Proteome of Collimonas pratensis PMB3(1) cells grown without iron, magnesium or biotite (rows 1–401 of 2008)

Collimonas pratensis PMB3(1) is a soil bacterium from a forest soil on granite that weathers minerals such as biotite, mainly by acidifying its surroundings and by releasing the iron-binding siderophore malleobactin. Here the cells were grown for 20 h in a glucose-based Bushnell-Haas minimal medium from which iron and magnesium had been left out, with no mineral present. Whole cells were lysed and their proteins identified by tandem mass spectrometry and counted by spectra.

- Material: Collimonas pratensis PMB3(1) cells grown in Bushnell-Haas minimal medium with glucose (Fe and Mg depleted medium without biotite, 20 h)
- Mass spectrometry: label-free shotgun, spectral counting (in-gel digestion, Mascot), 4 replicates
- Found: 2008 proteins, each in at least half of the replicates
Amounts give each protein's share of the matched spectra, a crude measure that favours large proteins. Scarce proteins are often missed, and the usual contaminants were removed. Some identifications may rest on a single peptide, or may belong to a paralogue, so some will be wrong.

Rank,Id,Protein,Share (ppm)
1,COLLI_v1_460290,Gram-negative porin family protein,22000
2,COLLI_v1_720008,chaperonin GroEL,21000
3,COLLI_v1_930001,translation elongation factor Tu 2,11000
4,COLLI_v1_70075,Phasin family domain protein,11000
5,COLLI_v1_200325,aconitate hydratase 1,8600
6,COLLI_v1_480008,RNA polymerase subunit beta\',7900
7,COLLI_v1_640053,pyruvate dehydrogenase E1 component,7500
8,COLLI_v1_440020,ATP synthase F1 complex subunit beta,7400
9,COLLI_v1_290032,putative periplasmic serine endoprotease DegP-like,7100
10,COLLI_v1_480007,RNA polymerase subunit beta,7000
11,COLLI_v1_480013,elongation factor G,6800
12,COLLI_v1_200314,subunit of E1(0) component of 2-oxoglutarate dehydrogenase,6700
13,COLLI_v1_540026,chaperone protein DnaK,6600
14,COLLI_v1_440018,ATP synthase F1 complex subunit alpha,6200
15,COLLI_v1_290003,"Various polyols ABC transporter, periplasmic substrate-binding protein",5900
16,COLLI_v1_460222,Phasin family domain protein,5900
17,COLLI_v1_20042,Receptor ligand binding region family protein,5700
18,COLLI_v1_70056,polynucleotide phosphorylase,5500
19,COLLI_v1_30022,TonB dependent receptor family protein,5500
20,COLLI_v1_460157,protein kinase YeaG,5400
21,COLLI_v1_690033,30S ribosomal subunit protein S1,5100
22,COLLI_v1_270053,,5100
23,COLLI_v1_260047,Outer membrane insertion C-terminal signal domain protein,5100
24,COLLI_v1_170203,hydroperoxidase I,4700
25,COLLI_v1_640033,glutamine synthetase,4600
26,COLLI_v1_420030,Tail-specific protease,4300
27,COLLI_v1_690023,Outer membrane protein A,4300
28,COLLI_v1_490028,RNA polymerase subunit alpha,4200
29,COLLI_v1_550071,glutamate/aspartate ABC transporter periplasmic binding protein,4200
30,COLLI_v1_190021,ClpB chaperone,4100
31,COLLI_v1_200322,Malate dehydrogenase,4000
32,COLLI_v1_270001,Ketol-acid reductoisomerase (NADP(+)),4000
33,COLLI_v1_620027,translation initiation factor IF-2,3900
34,COLLI_v1_200312,Dihydrolipoyl dehydrogenase,3800
35,COLLI_v1_270048,Type VI secretion system sheath protein TssC1,3600
36,COLLI_v1_370010,Fucose-specific lectin,3500
37,COLLI_v1_200318,"succinate:quinone oxidoreductase, FAD binding protein",3400
38,COLLI_v1_260043,NADP(+)-dependent glucose-6-phosphate dehydrogenase,3300
39,COLLI_v1_550014,protein translocation ATPase,3300
40,COLLI_v1_400097,DNA-binding protein HU-beta,3200
41,COLLI_v1_490005,50S ribosomal subunit protein L2,3200
42,COLLI_v1_20063,TonB dependent receptor family protein,3200
43,COLLI_v1_260052,Glucose/mannose transport system substrate-binding protein,3100
44,COLLI_v1_370008,Peptidoglycan-associated protein,3100
45,COLLI_v1_220024,Gram-negative porin family protein,3100
46,COLLI_v1_360006,serine hydroxymethyltransferase,3000
47,COLLI_v1_260272,Outer membrane protein assembly factor BamA,2900
48,COLLI_v1_290008,maltose ABC transporter ATP binding subunit,2900
49,COLLI_v1_200293,Acetoacetyl-CoA reductase,2900
50,COLLI_v1_180056,Trigger factor,2800
51,COLLI_v1_200313,dihydrolipoyltranssuccinylase,2800
52,COLLI_v1_260262,phosphoenolpyruvate synthetase,2800
53,COLLI_v1_280031,alanine--tRNA ligase/DNA-binding transcriptional repressor,2800
54,COLLI_v1_640050,Dihydrolipoamide dehydrogenase of pyruvate dehydrogenase complex,2700
55,COLLI_v1_490136,Enoyl-CoA hydratase,2700
56,COLLI_v1_270066,Intracellular multiplication and human macrophage-killing family protein,2600
57,COLLI_v1_520002,succinyl-CoA synthetase subunit beta,2600
58,COLLI_v1_210091,NADH-ubiquinone oxidoreductase chain G,2600
59,COLLI_v1_380025,"alkyl hydroperoxide reductase, AhpC component",2500
60,COLLI_v1_200240,putative type VI secretion system effector Hcp1 famil protein,2500
61,COLLI_v1_260281,30S ribosomal subunit protein S2,2500
62,COLLI_v1_180059,Lon protease,2500
63,COLLI_v1_740027,Dienelactone hydrolase family protein,2500
64,COLLI_v1_540061,Ribonucleoside-diphosphate reductase subunit alpha,2400
65,COLLI_v1_490015,50S ribosomal subunit protein L5,2400
66,COLLI_v1_110004,Periplasmic binding s and sugar binding domain of LacI family protein,2400
67,COLLI_v1_640052,Dihydrolipoyllysine-residue acetyltransferase component of pyruvate dehydrogenase complex,2400
68,COLLI_v1_260280,protein chain elongation factor EF-Ts,2400
69,COLLI_v1_460291,Gram-negative porin family protein,2400
70,COLLI_v1_620023,"ribosome-dependent GTPase, ribosome assembly factor",2400
71,COLLI_v1_380071,beta sliding clamp,2400
72,COLLI_v1_490103,glutamate synthase subunit GltB,2400
73,COLLI_v1_460298,Adenosylhomocysteinase,2300
74,COLLI_v1_270003,"acetolactate synthase/acetohydroxybutanoate synthase, catalytic subunit",2300
75,COLLI_v1_470014,5-methyltetrahydropteroyltriglutamate--homocysteine methyltransferase,2300
76,COLLI_v1_20214,transketolase 1,2300
77,COLLI_v1_20216,D-erythrose-4-phosphate dehydrogenase,2200
78,COLLI_v1_200315,citrate synthase,2200
79,COLLI_v1_20196,isocitrate dehydrogenase,2200
80,COLLI_v1_640018,aminopeptidase A/I,2200
81,COLLI_v1_270046,Tetratricopeptide repeat family protein,2200
82,COLLI_v1_200067,NAD-specific glutamate dehydrogenase,2200
83,COLLI_v1_120015,putative periplasmic serine endoprotease DegP-like,2200
84,COLLI_v1_110002,ribose ABC transporter ATP binding subunit,2200
85,COLLI_v1_170245,chaperone protein HtpG,2100
86,COLLI_v1_260252,inosine 5\'-monophosphate dehydrogenase,2100
87,COLLI_v1_290009,probable mannitol dehydrogenase,2000
88,COLLI_v1_200343,Alpha-2-macroglobulin N-terminal region family protein,2000
89,COLLI_v1_10155,malate dehydrogenase,2000
90,COLLI_v1_490008,30S ribosomal subunit protein S3,2000
91,COLLI_v1_260081,D-beta-hydroxybutyrate dehydrogenase,2000
92,COLLI_v1_500052,aspartate--tRNA ligase,2000
93,COLLI_v1_690025,DNA gyrase subunit A,2000
94,COLLI_v1_440016,ATP synthase Fo complex subunit b,1900
95,COLLI_v1_690041,conserved protein of unknown function,1900
96,COLLI_v1_510005,putative fatty acid methyltransferase,1900
97,COLLI_v1_10137,multidrug efflux pump membrane fusion lipoprotein AcrA,1900
98,COLLI_v1_260041,phosphogluconate dehydratase,1900
99,COLLI_v1_480004,50S ribosomal subunit protein L1,1900
100,COLLI_v1_270013,enolase,1900
101,COLLI_v1_110054,ribonuclease E,1900
102,COLLI_v1_170291,carbamoyl phosphate synthetase subunit beta,1900
103,COLLI_v1_180104,phosphoribosylformylglycinamide synthetase,1900
104,COLLI_v1_110007,transaldolase B,1900
105,COLLI_v1_220029,ABC transporter substrate-binding protein,1900
106,COLLI_v1_20014,transcription termination factor Rho,1900
107,COLLI_v1_640039,ABC-type branched-subunit amino acid transport system substrate-binding protein,1800
108,COLLI_v1_50038,tyrosine aminotransferase,1800
109,COLLI_v1_240009,cobalamin-independent homocysteine transmethylase,1700
110,COLLI_v1_20201,ATP-dependent Clp protease ATP-binding subunit ClpA,1700
111,COLLI_v1_20068,"RNA polymerase, sigma 70 (sigma D) factor",1700
112,COLLI_v1_380072,DNA gyrase subunit B,1700
113,COLLI_v1_140056,Phosphoglucomutase,1700
114,COLLI_v1_410022,Bifunctional aspartate aminotransferase and L-aspartate beta-decarboxylase,1700
115,COLLI_v1_10136,multidrug efflux pump RND permease AcrB,1700
116,COLLI_v1_350001,acetyl-CoA synthetase (AMP-forming),1700
117,COLLI_v1_490018,50S ribosomal subunit protein L6,1700
118,COLLI_v1_200264,Receptor ligand binding region family protein,1700
119,COLLI_v1_460280,Zinc-regulated outer membrane receptor,1700
120,COLLI_v1_490020,30S ribosomal subunit protein S5,1600
121,COLLI_v1_460191,dynamic cytoskeletal protein MreB,1600
122,COLLI_v1_220049,TonB dependent receptor family protein,1600
123,COLLI_v1_500028,4Fe-4S dicluster domain protein,1600
124,COLLI_v1_620028,transcription termination/antitermination protein NusA,1600
125,COLLI_v1_520001,succinyl-CoA synthetase subunit alpha,1600
126,COLLI_v1_260042,glucose-6-phosphate isomerase,1600
127,COLLI_v1_10072,biotin carboxylase,1600
128,COLLI_v1_490058,Fimbrial assembly protein PilQ,1600
129,COLLI_v1_460014,Acetyl-CoA acetyltransferase,1600
130,COLLI_v1_260058,Polymer-forming cytoskeletal family protein,1600
131,COLLI_v1_210010,Outer membrane protein assembly factor BamC,1600
132,COLLI_v1_490027,30S ribosomal subunit protein S4,1600
133,COLLI_v1_10135,Outer membrane protein OprM,1600
134,COLLI_v1_180081,malate synthase A,1500
135,COLLI_v1_180061,Peptidyl-prolyl cis-trans isomerase ppiD,1500
136,COLLI_v1_370007,Tol-Pal system protein TolB,1500
137,COLLI_v1_440019,ATP synthase F1 complex subunit gamma,1500
138,COLLI_v1_460277,ATPase component of the HslVU protease,1500
139,COLLI_v1_180027,AAA domain protein,1500
140,COLLI_v1_180093,Dipeptidyl-peptidase,1500
141,COLLI_v1_260352,Potassium binding protein Kbp,1500
142,COLLI_v1_190123,elongation factor G,1500
143,COLLI_v1_490073,excision nuclease subunit A,1500
144,COLLI_v1_440070,OmpA family protein,1500
145,COLLI_v1_520006,glutathione hydrolase proenzyme,1500
146,COLLI_v1_540089,Z-ring positioning protein MinD,1400
147,COLLI_v1_460296,methionine adenosyltransferase,1400
148,COLLI_v1_180011,50S ribosomal subunit protein L9,1400
149,COLLI_v1_190037,Isoquinoline 1-oxidoreductase beta subunit,1400
150,COLLI_v1_460186,Aspartyl/glutamyl-tRNA(Asn/Gln) amidotransferase subunit B,1400
151,COLLI_v1_490086,acetyl-CoA acetyltransferase,1400
152,COLLI_v1_20041,Periplasmic binding domain protein,1400
153,COLLI_v1_180108,putative parvulin-type peptidyl-prolyl cis-trans isomerase,1400
154,COLLI_v1_260050,putative Bifunctional protein glk,1400
155,COLLI_v1_200023,glycine decarboxylase,1400
156,COLLI_v1_460210,"Ribose ABC transport system, periplasmic ribose-binding protein RbsB (TC 3.A.1.2.1)",1400
157,COLLI_v1_200142,adenylosuccinate synthetase,1400
158,COLLI_v1_200022,Aminomethyltransferase (glycine cleavage system T protein),1400
159,COLLI_v1_490002,50S ribosomal subunit protein L3,1400
160,COLLI_v1_260088,Phosphoenolpyruvate carboxylase,1400
161,COLLI_v1_510014,pyruvate kinase II,1400
162,COLLI_v1_510015,phosphoglycerate kinase,1300
163,COLLI_v1_490003,50S ribosomal subunit protein L4,1300
164,COLLI_v1_240046,phenylalanine--tRNA ligase subunit beta,1300
165,COLLI_v1_480005,50S ribosomal subunit protein L10,1300
166,COLLI_v1_260288,Cyanophycin synthase,1300
167,COLLI_v1_260324,Chromosome partition protein Smc,1300
168,COLLI_v1_550022,Glutathione-dependent peroxiredoxin,1300
169,COLLI_v1_490032,Alkyl hydroperoxide reductase C,1300
170,COLLI_v1_240051,threonine--tRNA ligase,1300
171,COLLI_v1_20237,"3-deoxy-7-phosphoheptulonate synthase, Phe-sensitive",1300
172,COLLI_v1_460208,DNA topoisomerase III,1300
173,COLLI_v1_140045,Chain length determinant family protein,1300
174,COLLI_v1_200150,Outer membrane protein assembly factor BamB,1300
175,COLLI_v1_20106,Aminopeptidase N,1300
176,COLLI_v1_630041,Outer membrane vitamin B12 receptor BtuB,1300
177,COLLI_v1_200092,conserved exported protein of unknown function,1300
178,COLLI_v1_260257,Putative stomatin/prohibitin-family membrane protease subunit YbbK,1300
179,COLLI_v1_270015,CTP synthetase,1200
180,COLLI_v1_20103,putative quinone oxidoreductase 1,1200
181,COLLI_v1_480012,30S ribosomal subunit protein S7,1200
182,COLLI_v1_110021,Receptor ligand binding region family protein,1200
183,COLLI_v1_480006,50S ribosomal subunit protein L12,1200
184,COLLI_v1_200298,Outer membrane protein assembly factor BamD,1200
185,COLLI_v1_410016,Receptor ligand binding region family protein,1200
186,COLLI_v1_690019,conserved protein of unknown function,1200
187,COLLI_v1_180030,fragment of fused UDP-4-amino-4-deoxy-L-arabinose formyltransferase/UDP-glucuronate dehydrogenase (part 2),1200
188,COLLI_v1_550053,N-acetyl-gamma-glutamyl-phosphate reductase,1200
189,COLLI_v1_260351,2-isopropylmalate synthase,1200
190,COLLI_v1_280018,50S ribosomal subunit protein L19,1200
191,COLLI_v1_200199,3-isopropylmalate dehydrogenase,1200
192,COLLI_v1_550024,cell division protein FtsA,1200
193,COLLI_v1_720009,cochaperonin GroES,1200
194,COLLI_v1_370009,Cell division coordinator CpoB,1200
195,COLLI_v1_170255,DNA topoisomerase 4 subunit A,1200
196,COLLI_v1_430009,Dyp-type peroxidase family protein,1200
197,COLLI_v1_50064,"lysine--tRNA ligase, constitutive",1200
198,COLLI_v1_200317,"succinate:quinone oxidoreductase, iron-sulfur cluster binding protein",1200
199,COLLI_v1_460086,D-alanyl-D-alanine carboxypeptidase DacC,1200
200,COLLI_v1_140046,Chain length determinant protein tyrosine kinase EpsG,1200
201,COLLI_v1_680075,NAD(P) transhydrogenase subunit alpha part 1,1200
202,COLLI_v1_510013,Fructose-bisphosphate aldolase,1100
203,COLLI_v1_210094,NADH-quinone oxidoreductase subunit D,1100
204,COLLI_v1_490165,Cytochrome c oxidase polypeptide II,1100
205,COLLI_v1_260326,tetrahydrodipicolinate succinylase,1100
206,COLLI_v1_550039,bifunctional AICAR transformylase/IMP cyclohydrolase,1100
207,COLLI_v1_260357,conserved exported protein of unknown function,1100
208,COLLI_v1_200091,OmpA family protein,1100
209,COLLI_v1_240018,Cystathionine beta-synthase,1100
210,COLLI_v1_180099,conserved protein of unknown function,1100
211,COLLI_v1_50043,cysteine desulfurase,1100
212,COLLI_v1_400031,1-deoxyxylulose-5-phosphate synthase YajO,1100
213,COLLI_v1_540068,SWIB/MDM2 domain protein,1100
214,COLLI_v1_270060,VgrG protein,1100
215,COLLI_v1_280026,Electron transfer flavoprotein subunit beta,1100
216,COLLI_v1_200333,Pentapeptide repeats family protein,1100
217,COLLI_v1_350016,Zinc carboxypeptidase family protein,1100
218,COLLI_v1_90039,NAD-dependent glycerol-3-phosphate dehydrogenase family protein,1100
219,COLLI_v1_460128,21 kDa hemolysin precursor,1100
220,COLLI_v1_180175,,1100
221,COLLI_v1_200145,Protein HflC,1100
222,COLLI_v1_10146,Chitin binding domain protein,1100
223,COLLI_v1_140023,cytochrome bd-I ubiquinol oxidase subunit I,1100
224,COLLI_v1_490013,50S ribosomal subunit protein L14,1100
225,COLLI_v1_200419,dihydroxy-acid dehydratase,1100
226,COLLI_v1_10059,Sec translocon accessory complex subunit SecD,1100
227,COLLI_v1_460052,energy-dependent translational throttle protein EttA,1100
228,COLLI_v1_10006,valine--tRNA ligase,1100
229,COLLI_v1_280024,3-methylmercaptopropionyl-CoA dehydrogenase,1100
230,COLLI_v1_260056,transaldolase B,1100
231,COLLI_v1_540042,leucine--tRNA ligase,1100
232,COLLI_v1_200157,nucleoside diphosphate kinase,1100
233,COLLI_v1_20202,Peptidase M48 family protein,1100
234,COLLI_v1_490104,Glutamate synthase,1100
235,COLLI_v1_20040,Receptor ligand binding region family protein,1100
236,COLLI_v1_180186,Aspartate kinase,1100
237,COLLI_v1_550068,glutamate/aspartate ABC transporter ATP binding subunit,1100
238,COLLI_v1_130005,Isocitrate dehydrogenase,1000
239,COLLI_v1_460188,Glutamyl-tRNA(Gln) amidotransferase subunit A,1000
240,COLLI_v1_380042,Glucose methanol choline dehydrogenase large subunit,1000
241,COLLI_v1_460048,L-asparaginase 2,1000
242,COLLI_v1_640048,Acetylornithine aminotransferase,1000
243,COLLI_v1_630031,methionine--tRNA ligase,1000
244,COLLI_v1_550056,50S ribosomal subunit protein L13,1000
245,COLLI_v1_110022,Argininosuccinate lyase,1000
246,COLLI_v1_200303,Putative histone H1-like HC2,1000
247,COLLI_v1_180039,Homoserine dehydrogenase,1000
248,COLLI_v1_270071,adenylate kinase,1000
249,COLLI_v1_270047,Type VI secretion system sheath protein TssB1,1000
250,COLLI_v1_260278,UMP kinase,1000
251,COLLI_v1_260055,Uncharacterized ABC transporter ATP-binding protein YurJ,1000
252,COLLI_v1_550084,fatty acyl-CoA synthetase,1000
253,COLLI_v1_490004,50S ribosomal subunit protein L23,1000
254,COLLI_v1_550055,30S ribosomal subunit protein S9,1000
255,COLLI_v1_20250,argininosuccinate synthetase,1000
256,COLLI_v1_440069,Cytochrome c family protein,990
257,COLLI_v1_180016,multidrug efflux pump membrane fusion protein EmrA,990
258,COLLI_v1_10054,Hydrogen peroxide-inducible genes activator,990
259,COLLI_v1_460150,Glutathione synthetase,990
260,COLLI_v1_540058,Histone H1-like nucleoHC2 family protein,990
261,COLLI_v1_10061,adenylosuccinate lyase,980
262,COLLI_v1_680094,glycine--tRNA ligase subunit beta,980
263,COLLI_v1_490110,"ABC-type transport system involved in resistance to organic solvents, auxiliary component",970
264,COLLI_v1_40003,TPR repeat family protein,970
265,COLLI_v1_270031,50S ribosomal subunit protein L28,970
266,COLLI_v1_410129,Purine-binding protein BAB2_0673,960
267,COLLI_v1_490138,3-ketoacyl-CoA thiolase,960
268,COLLI_v1_460004,Arginine--tRNA ligase,960
269,COLLI_v1_260080,putative acetoacetate decarboxylase,950
270,COLLI_v1_460172,Ornithine aminotransferase,950
271,COLLI_v1_200146,HflK protein,950
272,COLLI_v1_210092,NADH:quinone oxidoreductase subunit F,950
273,COLLI_v1_420064,putative enzyme,950
274,COLLI_v1_200267,"Bacterial extracellular solute-binding s, 5 Middle family protein",930
275,COLLI_v1_460257,Carboxy-terminal-processing protease,930
276,COLLI_v1_680061,YceI-like domain protein,930
277,COLLI_v1_240007,putative D-methionine-binding lipoprotein MetQ,920
278,COLLI_v1_10174,conserved exported protein of unknown function,920
279,COLLI_v1_100051,metalloprotease PmbA,920
280,COLLI_v1_680085,Chaperone SurA,920
281,COLLI_v1_270078,superoxide dismutase (Fe),920
282,COLLI_v1_500010,50S ribosomal protein L25,910
283,COLLI_v1_180017,"Efflux transporter, outer membrane factor (OMF) lipo, NodT family protein",910
284,COLLI_v1_480002,transcription termination factor NusG,910
285,COLLI_v1_550027,UDP-N-acetylmuramate--L-alanine ligase,900
286,COLLI_v1_380045,Dipeptidyl carboxypeptidase,890
287,COLLI_v1_500014,TPR repeat family protein,890
288,COLLI_v1_460205,LysM domain-containing protein,890
289,COLLI_v1_490215,glutathione ABC transporter periplasmic binding protein,880
290,COLLI_v1_10109,dTDP-L-rhamnose 4-epimerase,870
291,COLLI_v1_490135,3-methylmercaptopropionyl-CoA dehydrogenase,870
292,COLLI_v1_140055,mannose-1-phosphate guanylyltransferase,870
293,COLLI_v1_540074,proline--tRNA ligase,870
294,COLLI_v1_210070,Electron transfer flavoprotein-ubiquinone oxidoreductase,860
295,COLLI_v1_260031,enoyl-[acyl-carrier-protein] reductase,860
296,COLLI_v1_180048,L-lactate dehydrogenase,860
297,COLLI_v1_10048,Type II/IV secretion system family protein,860
298,COLLI_v1_240017,Cystathionine beta-lyase,860
299,COLLI_v1_400068,Ysc84 domain-containing protein,860
300,COLLI_v1_490076,ssDNA-binding protein,850
301,COLLI_v1_150016,dipeptide ABC transporter periplasmic binding protein,850
302,COLLI_v1_270070,K(+)-insensitive pyrophosphate-energized proton pump,850
303,COLLI_v1_460136,conserved exported protein of unknown function,850
304,COLLI_v1_290031,Sensory histidine kinase QseC,840
305,COLLI_v1_490014,50S ribosomal subunit protein L24,840
306,COLLI_v1_40021,"Lactonase, 7-bladed beta-propeller family protein",840
307,COLLI_v1_490019,50S ribosomal subunit protein L18,830
308,COLLI_v1_10020,DNA polymerase I,830
309,COLLI_v1_210067,acetyl-CoA:acetoacetyl-CoA transferase subunit alpha,820
310,COLLI_v1_270002,"acetolactate synthase/acetohydroxybutanoate synthase, regulatory subunit",810
311,COLLI_v1_140031,nitrogen regulatory protein PII-1,810
312,COLLI_v1_260040,KHG/KDPG aldolase,810
313,COLLI_v1_490012,30S ribosomal subunit protein S17,810
314,COLLI_v1_170257,DNA topoisomerase 4 subunit B,800
315,COLLI_v1_240041,NADPH-dependent curcumin/dihydrocurcumin reductase,800
316,COLLI_v1_70036,malate dehydrogenase,800
317,COLLI_v1_170237,2-amino-3-ketobutyrate CoA ligase,800
318,COLLI_v1_200388,Receptor ligand binding region family protein,790
319,COLLI_v1_460003,Nitroreductase family protein,790
320,COLLI_v1_350004,Fumarate hydratase class I,790
321,COLLI_v1_10091,twitching motility protein PilJ,790
322,COLLI_v1_70057,Ferredoxin--NADP reductase 2,780
323,COLLI_v1_290010,xylulokinase,780
324,COLLI_v1_270054,conserved protein of unknown function,780
325,COLLI_v1_240058,Membrane fusion protein,780
326,COLLI_v1_380043,Glucose/Gluconate/Sorbitol 2-dehydrogenase cytochrome subunit,780
327,COLLI_v1_420053,Uncharacterized oxidoreductase YvaG,780
328,COLLI_v1_500063,stringent starvation protein A,780
329,COLLI_v1_500049,Putrescine-binding periplasmic protein,770
330,COLLI_v1_300003,2-methylcitrate synthase,770
331,COLLI_v1_20206,isoleucine--tRNA ligase,760
332,COLLI_v1_20099,phosphoribosylamine--glycine ligase,760
333,COLLI_v1_460006,Thiol:disulfide interchange protein DsbA,760
334,COLLI_v1_490037,Cytochrome c4,760
335,COLLI_v1_270063,ImpA-related N-terminal family protein,750
336,COLLI_v1_500024,threonine deaminase,750
337,COLLI_v1_20021,putative histidine-binding protein,740
338,COLLI_v1_260317,Gram-negative porin family protein,740
339,COLLI_v1_380013,"Leucine-, isoleucine-, valine-, threonine-, and alanine-binding protein",740
340,COLLI_v1_560119,malate:quinone oxidoreductase,740
341,COLLI_v1_410097,Prolyl oligopeptidase family protein,740
342,COLLI_v1_490007,50S ribosomal subunit protein L22,740
343,COLLI_v1_200328,Zinc carboxypeptidase family protein,730
344,COLLI_v1_460302,Soluble lytic murein transglycosylase precursor,730
345,COLLI_v1_490025,30S ribosomal subunit protein S13,720
346,COLLI_v1_160001,serine--tRNA ligase,720
347,COLLI_v1_490022,50S ribosomal subunit protein L15,720
348,COLLI_v1_540021,phosphoribosylformylglycinamide cyclo-ligase,720
349,COLLI_v1_200197,FimV N-terminal domain,720
350,COLLI_v1_170085,"Efflux transporter, RND family, MFP subunit",710
351,COLLI_v1_270014,2-dehydro-3-deoxyphosphooctonate aldolase,710
352,COLLI_v1_20071,30S ribosomal subunit protein S21,710
353,COLLI_v1_240040,NADPH-dependent aldehyde reductase YqhD,710
354,COLLI_v1_20240,putative nucleotide binding protein,710
355,COLLI_v1_180004,inositol-phosphate phosphatase,710
356,COLLI_v1_280040,conserved protein of unknown function,700
357,COLLI_v1_280038,glutamine--tRNA ligase,700
358,COLLI_v1_280004,multidrug efflux pump membrane fusion protein MdtA,700
359,COLLI_v1_500011,ribose-phosphate diphosphokinase,700
360,COLLI_v1_680084,LPS-assembly protein LptD,700
361,COLLI_v1_550023,cell division protein FtsZ,700
362,COLLI_v1_170067,"Bacterial regulatory helix-turn-helix, lysR family protein",700
363,COLLI_v1_20117,conserved protein of unknown function,700
364,COLLI_v1_200202,3-isopropylmalate dehydratase subunit LeuC,700
365,COLLI_v1_460262,Protein-export protein SecB,700
366,COLLI_v1_510011,Phosphoribosylaminoimidazole-succinocarboxamide synthase,690
367,COLLI_v1_10102,dTDP-glucose pyrophosphorylase,690
368,COLLI_v1_480003,50S ribosomal subunit protein L11,690
369,COLLI_v1_100015,Putative zinc protease,690
370,COLLI_v1_140030,Glutamine-dependent NAD(+) synthetase,680
371,COLLI_v1_260345,D-serine deaminase,680
372,COLLI_v1_200198,aspartate-semialdehyde dehydrogenase,680
373,COLLI_v1_200093,conserved exported protein of unknown function,680
374,COLLI_v1_190106,Glutathione reductase,680
375,COLLI_v1_120010,beta-ketoacyl-[acyl carrier protein] synthase II,680
376,COLLI_v1_270090,sn-glycerol 3-phosphate ABC transporter periplasmic binding protein,670
377,COLLI_v1_200152,histidine--tRNA ligase,670
378,COLLI_v1_200194,tryptophan synthase subunit beta,670
379,COLLI_v1_260071,Arginine decarboxylase,670
380,COLLI_v1_10159,"POTRA domain, ShlB-type family protein",670
381,COLLI_v1_670025,LemA family protein,660
382,COLLI_v1_60006,L-glyceraldehyde 3-phosphate reductase,660
383,COLLI_v1_270036,UbiE/COQ5 methyltransferase family protein,660
384,COLLI_v1_620034,Gram-negative porin family protein,660
385,COLLI_v1_370047,"3,4-dihydroxy-2-butanone 4-phosphate synthase",650
386,COLLI_v1_490096,AMP nucleosidase,650
387,COLLI_v1_260084,Homolog of E. coli HemY protein,650
388,COLLI_v1_460283,"C4-type zinc finger protein, DksA/TraR family",650
389,COLLI_v1_20107,"Fructose-1,6-bisphosphatase class 1",650
390,COLLI_v1_10021,putative dienelactone hydrolase,650
391,COLLI_v1_510016,Branched-chain-amino-acid aminotransferase,650
392,COLLI_v1_490017,30S ribosomal subunit protein S8,650
393,COLLI_v1_260085,HemX family protein,650
394,COLLI_v1_280025,Electron transfer flavoprotein subunit alpha,650
395,COLLI_v1_280007,"RND efflux system, outer membrane lipoprotein, NodT family",650
396,COLLI_v1_180180,peptidyl-prolyl cis-trans isomerase B,640
397,COLLI_v1_210011,4-hydroxy-tetrahydrodipicolinate synthase,640
398,COLLI_v1_220021,"Molybdenum ABC transporter, periplasmic molybdenum-binding protein ModA (TC 3.A.1.8.1)",640
399,COLLI_v1_210109,disulfide reductase,640
400,COLLI_v1_200188,amidophosphoribosyltransferase,640
401,COLLI_v1_550013,Glutamate N-acetyltransferase / Amino-acid acetyltransferase,640

Outer membrane porins, the chaperonin GroEL and elongation factor Tu lead the list, as is usual for a Gram-negative bacterium. Two phasins rank high, proteins that coat polyhydroxybutyrate storage granules, along with acetoacetyl-CoA reductase from the same storage pathway. TCA cycle enzymes such as aconitase, the 2-oxoglutarate dehydrogenase complex and malate dehydrogenase are also prominent.